# PTS – 6-pyruvoyl tetrahydrobiopterin synthase, Sus scrofa

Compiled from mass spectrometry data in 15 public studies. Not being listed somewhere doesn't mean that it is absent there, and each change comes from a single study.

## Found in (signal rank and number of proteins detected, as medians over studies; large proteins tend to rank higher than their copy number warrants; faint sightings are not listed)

- stomach fundus [#470 of 2400 (1 study)]
- stomach pylorus [#910 of 3000 (1 study)]
- pancreatic ductal organoids [#1600 of 8300 (1 study)]
- kidney [#1000 of 3300 (1 study)]
- pancreas [#1500 of 6500 (2 studies, 1300 to 1600)]
- liver [#1400 of 5600 (1 study)]
- blood plasma [#650 of 1000 (1 study)]
- distal colon [#1400 of 3200 (1 study)]
- lung [#2400 of 6100 (1 study)]
- heart left ventricle [#1800 of 3500 (1 study)]
- cecum [#2000 of 3500 (1 study)]
- pituitary gland [#2600 of 6400 (1 study)]
- left atrium [#2600 of 5200 (1 study)]
- left ventricle [#2600 of 5000 (1 study)]
- lung [#2500 of 4600 (1 study)]
- endometrium [#2700 of 5100 (1 study)]
- right atrium [#2700 of 5200 (1 study)]
- right ventricle [#3100 of 5000 (1 study)]
- caudate nucleus [#3600 of 5100 (1 study)]
- anterior pituitary cells [#4400 of 6400 (1 study)]